Title: Bacillus subtilis Uncharacterized protein YqzD (yqzD) [O32022]

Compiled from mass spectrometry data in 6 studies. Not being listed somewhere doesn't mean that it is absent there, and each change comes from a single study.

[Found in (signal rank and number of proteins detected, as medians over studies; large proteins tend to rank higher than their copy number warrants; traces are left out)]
• cultured cells	rank 710 of 1800 (4 studies, 360 to 830)
• pellicle biofilm	rank 900 of 2500 (1 study)

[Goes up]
• crude membrane fraction of Bacillus subtilis 168 carrying pRAG3::isaA grown in LB medium | subtilin-induced IsaA production (2 h) vs non-induced | quantified only in IsaA induced (n=3)

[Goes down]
• Bacillus subtilis PY79 cells with clean deletion of rsbRA-rsbS and all other stressosome components | 3% ethanol (60 min) vs untreated, in stressosome deletion strain | 2.6-fold (n=3)
• Bacillus subtilis PY79 cells with stop codons in rsbRA and rsbS and deletion of other stressosome components | 3% ethanol (60 min) vs untreated, in rsbRA/rsbS stop-codon strain | 4.4-fold (n=3)
• Bacillus subtilis 168 cells grown in LB | transition phase vs late exponential phase, wild type | 1.7-fold (n=4)
• pellicle biofilm of Bacillus subtilis NCIB 3610 | 20 h vs 8 h of biofilm growth | 1.7-fold (n=3)
• pellicle biofilm of Bacillus subtilis NCIB 3610 | 32 h vs 8 h of biofilm growth | 1.5-fold (n=3)